Serum lipid changes in mice fed a high-fat diet versus chow

Male C57BL/6 mice drinking plain water were fed either a high-fat diet (43% of energy from fat, mainly lard and soybean oil) or standard chow (12% of energy from fat, from fish meal, vegetable and canola oil) for 9 months. The high-fat diet causes obesity. Serum lipids were measured by untargeted reversed-phase LC-MS in positive ion mode.

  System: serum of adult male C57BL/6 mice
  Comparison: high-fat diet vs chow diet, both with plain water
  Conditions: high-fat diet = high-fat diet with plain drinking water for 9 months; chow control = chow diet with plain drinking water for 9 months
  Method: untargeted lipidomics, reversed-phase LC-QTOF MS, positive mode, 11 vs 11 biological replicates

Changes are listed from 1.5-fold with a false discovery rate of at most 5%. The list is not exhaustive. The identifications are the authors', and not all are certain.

Of 158 compounds compared, 32 were higher and 31 lower in “high-fat diet” than in “chow control”.

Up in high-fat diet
name	fold	same direction in	q
TG 18:1_22:6_24:6	3.8-fold	11/11	4e-07
CE 22:6	3.5-fold	11/11	1e-08
TG 18:1_20:4_22:6	3.1-fold	11/11	2e-09
PC O-35:4	3.1-fold	11/11	0.001
PC 17:0_20:4	3-fold	11/11	2e-10
TG 16:0_18:0_18:1	2.7-fold	11/11	3e-10
CE 20:5	2.7-fold	11/11	4e-07
PC 18:0_20:4	2.4-fold	11/11	3e-10
TG 18:1_22:5_22:6	2.3-fold	11/11	1e-06
Cer 18:1;O2/22:0	2.2-fold	11/11	3e-06
SM 36:1;O2	2.2-fold	11/11	3e-08
PC 20:3_22:5	2.1-fold	11/11	8e-07
Cer 18:1;O2/24:1	2-fold	11/11	4e-07
PC 19:0_20:4	2-fold	11/11	0.0001
TG 18:1_18:1_22:4	2-fold	11/11	5e-06
TG 16:0_16:0_18:0	2-fold	11/11	3e-08
TG 18:0_18:1_20:4	1.9-fold	11/11	4e-07
LPC 20:4	1.9-fold	11/11	2e-09
TG 18:1_20:1_22:6	1.8-fold	10/11	0.0005
TG 16:0_16:0_18:1	1.7-fold	11/11	2e-06
TG 18:0_18:0_18:1	1.7-fold	11/11	0.0002
LPC 20:3	1.7-fold	11/11	4e-07
SM 36:2;O2	1.6-fold	11/11	1e-05
TG 18:1_20:1_20:3	1.6-fold	10/11	0.009
TG 15:0_16:0_18:1	1.6-fold	11/11	0.0006
TG 18:1_18:1_20:3	1.6-fold	11/11	2e-05
TG 15:0_16:1_18:1	1.6-fold	11/11	0.0002
Cer 18:1;O2/16:1	1.6-fold	11/11	0.0004
TG 14:0_16:0_18:1	1.6-fold	11/11	0.0004
TG 18:1_20:5_22:6	1.6-fold	11/11	0.0004
TG 16:0_18:1_22:5	1.5-fold	11/11	5e-06
TG 18:1_18:1_22:6	1.5-fold	10/11	0.001

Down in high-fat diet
metabolite	fold	same direction in	q
PE 18:1_22:6	4.1-fold	11/11	2e-08
TG 16:1_18:2_18:3	3.6-fold	11/11	7e-08
PE 34:2	3.5-fold	11/11	7e-08
TG 16:1_17:1_18:2	3.4-fold	11/11	3e-10
TG 16:1_16:1_22:6	3.3-fold	11/11	1e-07
PE 36:3	2.9-fold	11/11	6e-06
TG 18:1_24:1_18:2	2.8-fold	11/11	7e-06
TG 16:0_18:2_18:3	2.7-fold	11/11	7e-08
TG 16:1_16:1_18:3	2.7-fold	11/11	1e-05
TG 16:1_16:1_18:2	2.6-fold	11/11	1e-05
PC 38:8	2.6-fold	11/11	1e-06
PE 38:6	2.6-fold	11/11	2e-08
TG 15:0_16:1_18:2	2.5-fold	11/11	9e-08
TG 16:1_18:2_22:6	2.5-fold	11/11	1e-05
PC 33:2	2.4-fold	11/11	1e-08
TG 15:0_18:1_18:2	2-fold	11/11	1e-07
TG 22:0_18:1_18:2	2-fold	11/11	0.0005
TG 16:1_16:1_16:1	2-fold	8/11	0.005
TG 18:1_22:1_18:2	1.9-fold	11/11	0.0004
TG 24:0_18:1_18:1	1.8-fold	11/11	0.02
LPE 20:5	1.8-fold	11/11	3e-06
LPC 20:5	1.8-fold	11/11	1e-05
LPC 15:0	1.8-fold	11/11	1e-07
TG 16:1_18:1_18:2	1.7-fold	11/11	1e-06
PC 16:0_18:3	1.6-fold	11/11	2e-06
TG 16:1_16:1_18:1	1.6-fold	11/11	6e-05
TG 18:2_18:2_18:2	1.6-fold	11/11	1e-05
TG 17:1_18:1_18:2	1.6-fold	11/11	0.0002
TG 21:0_18:1_18:2	1.6-fold	11/11	0.0001
TG 17:1_18:1_18:1	1.5-fold	11/11	5e-05
TG 18:1_18:2_18:2	1.5-fold	11/11	2e-05

Ceramides (Cer 18:1;O2/22:0, 24:1 and 16:1) and sphingomyelins go up, as do saturated triacylglycerols such as TG 16:0_16:0_18:0. Most triacylglycerols carrying palmitoleate or linolenate go down, as do several phosphatidylethanolamines. The two diets also differ in fat source and carbohydrate content, so not every change reflects fat quantity alone.